Title: Homo sapiens SNAI2 – Zinc finger protein SNAI2

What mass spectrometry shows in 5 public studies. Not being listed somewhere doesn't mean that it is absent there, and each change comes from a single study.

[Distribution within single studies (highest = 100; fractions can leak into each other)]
* HCC1569 cells 100, BT-549 cells 19, HCC1954 cells 15, HCC1937 cells 15, down to LCC2 cells 11

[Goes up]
* MG132 vs DMSO in cysteine-free medium, in human HEK293T cells: 1.5-fold (n=4)
* 8 uM Bortezomib (4 h) vs untreated, proliferative cells, in human IMR90 lung fibroblasts: 2.3-fold (n=4)
* 8 uM Bortezomib (4 h) vs untreated, senescent cells, in human IMR90 lung fibroblasts: 2.6-fold (n=4)
* squamous cell carcinoma vs adenocarcinoma, in early-stage non-small cell lung cancer tumours: 2-fold (n=32)

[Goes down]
* Sendai virus infection vs uninfected, in subcellular fractions of human fibroblast cells: 2-fold (n=3)